== Schizosaccharomyces pombe Dilute domain-containing protein SPAC25B8.08 (SPAC25B8.08) ==

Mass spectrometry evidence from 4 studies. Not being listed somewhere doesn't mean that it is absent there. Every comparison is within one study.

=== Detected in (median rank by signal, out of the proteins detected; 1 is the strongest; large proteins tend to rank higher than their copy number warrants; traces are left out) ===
- cultured cells [#1900 of 3000 (2 studies, 1600 to 2200)]

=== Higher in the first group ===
- phosphate-free medium for 8 h vs before starvation [Schizosaccharomyces pombe whole-cell lysates]: 1.5×
- phosphate-free medium for 12 h vs before starvation [Schizosaccharomyces pombe whole-cell lysates]: 1.6×
- phosphate-free medium for 24 h vs before starvation [Schizosaccharomyces pombe whole-cell lysates]: 1.3×
- phosphate starvation for 12 h vs phosphate-replete medium [culture medium of Schizosaccharomyces pombe cells grown in defined synthetic medium for 12 h]: 3.2× (n=3)